# Streptococcus pneumoniae Carbohydrate ABC transporter substrate-binding protein (SP_0092) [A0A0H2UMY0]

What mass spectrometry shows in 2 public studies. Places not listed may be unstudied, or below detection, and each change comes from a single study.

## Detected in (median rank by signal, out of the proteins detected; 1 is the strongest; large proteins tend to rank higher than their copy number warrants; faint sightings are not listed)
cultured cells — no. 150 of 930 (2 studies, 51 to 240)

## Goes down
cultures of Streptococcus pneumoniae strain 180-15 | RPMI with glucose vs serum | 4.9x (n=6)
cultures of Streptococcus pneumoniae strain 180-15 | RPMI with galactose vs serum | 5.9x (n=6)
cultures of Streptococcus pneumoniae strain 180-2 | RPMI with galactose vs serum | 5.2x (n=6)
cultures of Streptococcus pneumoniae strain 4496 | RPMI with glucose vs serum | 4.7x (n=6); this study has 5 more such comparisons